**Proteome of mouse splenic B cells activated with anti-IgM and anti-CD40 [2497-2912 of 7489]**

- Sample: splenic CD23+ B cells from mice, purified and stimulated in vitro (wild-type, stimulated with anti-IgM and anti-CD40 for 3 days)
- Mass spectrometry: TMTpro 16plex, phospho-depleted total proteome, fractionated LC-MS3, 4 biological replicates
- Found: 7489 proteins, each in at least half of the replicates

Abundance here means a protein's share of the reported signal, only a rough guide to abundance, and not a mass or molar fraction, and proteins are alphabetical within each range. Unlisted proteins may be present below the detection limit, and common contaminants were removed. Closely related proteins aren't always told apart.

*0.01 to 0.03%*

- Abcc1
- Abcc4
- Ablim1
- Acad10
- Acot8
- Acsl1
- Acsl3
- Adam10
- Adi1
- Adpgk
- Akt2
- Alyref
- Anapc7
- Ankib1
- Ankrd52
- Anxa11
- Anxa4
- Ap1m1
- Ap4e1
- Aprt
- Arfip1
- Arhgef7
- Armc6
- Arpc4
- Atad2b
- Atf2
- Atg2a
- Atg4b
- Atl3
- Atp11b
- Atp2b1
- Atp5k
- Atp9b
- Atrip
- Banp
- Bard1
- Bcar3
- Bcl11a
- Brat1
- Brcc3
- Brd2
- Brd8
- Bub3
- C2cd5
- Ca2
- Cab39l
- Calm2
- Calu
- Capn7
- Capns1
- Carm1
- Casc3
- Casp4
- Ccdc6
- Ccdc88a
- Ccna2
- Ccnh
- Cd2bp2
- Cd84
- Cdv3
- Cep43
- Cetn3
- Chmp3
- Chuk
- Clptm1
- Cmpk2
- Comt
- Cope
- Cops5
- Cpne1
- Cpsf4
- Cpt1a
- Cr2
- Crot
- Csrp2
- Ctsb
- Ctsc
- Ctss
- Ctsz
- Cul4a
- Cyc1
- Cyth1
- Dalrd3
- Dcaf13
- Dcaf7
- Dcp1a
- Dcp2
- Ddx49
- Ddx50
- Ddx56
- Decr1
- Dennd3
- Dhrs1
- Dnaja3
- Dock9
- Dok1
- Dop1b
- DSCC1
- Dync1i2
- Eef1akmt2
- Eef1e1
- Ehmt2
- Eif2b1
- Elp3
- Elp4
- Eml3
- Epc1
- Espl1
- Exosc3
- Exosc7
- Fanca
- Fastkd2
- Fbxo4
- Fgd2
- Fkbp3
- Flad1
- Flot2
- Fsaf1
- Fto
- Fxr2
- gag-pro-pol
- Galk1
- Gba1
- Gbe1
- Gbp7
- Gcat
- Get3
- Gigyf1
- Gimap1
- Gm2a
- Gm45713
- Gmeb2
- Gmfb
- Gnas
- Gnb1
- Golim4
- Golph3
- Gpn1
- Grhpr
- Gsk3a
- Gstk1
- Gtf2b
- Gtf2f1
- Gtf2f2
- Gtf3c2
- H2-Q7
- H2ax
- Haus1
- Hcfc2
- Hdac2
- Hdac5
- Hexim1
- Hint2
- Homer1
- Hook1
- Hps6
- Hsf1
- Htatip2
- Idh3g
- Ifi35
- Ifrd1
- Impdh1
- Inpp4a
- Inpp5b
- Ints10
- Ints5
- Ipo8
- Irak4
- Irf2bp1
- Isg20l2
- Ist1
- Itch
- Kansl3
- Kcnab2
- Kdm4b
- Khdrbs1
- Kif20a
- Kif23
- Kin
- Knop1
- Krr1
- L2hgdh
- Leng8
- Lgals1
- Lipa
- Lmo7
- Lpxn
- Lrpap1
- LRWD1
- Ly86
- Lyar
- M6pr
- Manf
- Map2k2
- Map2k4
- Mapk14
- Mat2b
- Mecr
- Med17
- Mettl3
- Mkln1
- Mlh1
- Morc2a
- Mrpl1
- Mrpl19
- Mrpl39
- Mrpl50
- Mrps2
- Mrps5
- Mtmr12
- Mtr
- Mtrr
- Mvk
- Myd88
- Myef2
- Myl12a
- Nae1
- Nanp
- Napg
- Ncoa2
- Nd5
- Ndrg3
- Ndufa13
- Ndufa2
- Ndufaf4
- Nek1
- Nfatc2
- Nfatc3
- Nfkbie
- Nfx1
- Nhlrc2
- Nipsnap2
- Nktr
- Nlrc4
- Noc4l
- Nol10
- Nol9
- Nras
- Nrde2
- Nsd3
- Nsun4
- Nucb1
- Nudt16
- Nudt5
- Nup88
- Optn
- Pbdc1
- Pcid2
- Pck2
- Pcyox1
- Pdcd2
- Pde12
- Pdhx
- Pdk1
- Pdpk1
- Pelo
- Pfdn1
- Pfdn5
- Pgap1
- Pgrmc1
- Phf6
- Pip4k2a
- Plpbp
- Plrg1
- Pmm2
- Pmpcb
- Pms1
- Pnisr
- Pnkp
- Polb
- Polr1e
- Polr2e
- Polr2g
- Polr2h
- Polr2j
- Pom121
- Pou2f1
- Ppcs
- Ppig
- Ppm1a
- Prcc
- Prkcsh
- Prmt3
- Prpf38b
- Prpf39
- Prpsap1
- Prrc1
- Psmb3
- Psmd8
- Psmg1
- Ptar1
- Ptbp2
- Ptpn2
- Pts
- Pum1
- Pxn
- Q3TQI7 (Splicing factor C9orf78 homolog)
- Qdpr
- Qki
- Rab21
- Rab4b
- Racgap1
- Rad23a
- Rae1
- Rassf4
- Rbm22
- Rbm7
- Recql
- Recql5
- Rexo2
- Ripk3
- Rnaseh2a
- Rnf113a2
- Rnf214
- Rnf25
- Rnpc3
- Rp2
- Rpl31
- Rpl35a
- Rps27
- Rpusd4
- Rrp1
- Rsbn1l
- Rubcn
- Rubcnl
- Samsn1
- Sash3
- Scarb2
- Sdad1
- Sec14l1
- Sec62
- Selenbp1
- Sepsecs
- Serpinb6a
- Sf3b4
- Sfxn3
- Sh3gl1
- Shq1
- Sil1
- Slc25a13
- Slmap
- Smarcd1
- Smg8
- Smyd5
- Snrpa1
- Snrpd1
- Soat1
- Sos1
- Spag7
- Specc1l
- Spg7
- Sptlc2
- Srp9
- Srsf5
- Srsf9
- Stim2
- Stk11ip
- Stt3a
- Stt3b
- Stx18
- Surf6
- Suv39h1
- Taf2
- Taf4
- Tbc1d10a
- Tbc1d10b
- Tbc1d8b
- Tbcc
- Tbk1
- Tbl1xr1
- Tbrg4
- Tcf20
- Tent2
- Tex30
- Tgfbr2
- Thap12
- Tifa
- Tm9sf3
- Tma16
- Tnip1
- Tnrc6a
- Toe1
- Tor1b
- Tox4
- Tpm4
- Trappc4
- Trim32
- Trip10
- Trub1
- Tsen34
- Tsg101
- Ttc1
- Ttc5
- Ube2q1
- Ubn1
- Ubr7
- Uimc1
- Unc93b1
- Usp38
- Utrn
- Vipas39
- Vps13d
- Vps52
- Vrk2
- Wdr37
- Wdr5
- Wdr74
- Wdr82
- Zbtb33
- Zc3h18
- Zdhhc13
- Zfp280d
- Znf830
- Zng1
- Zranb2
- Zyx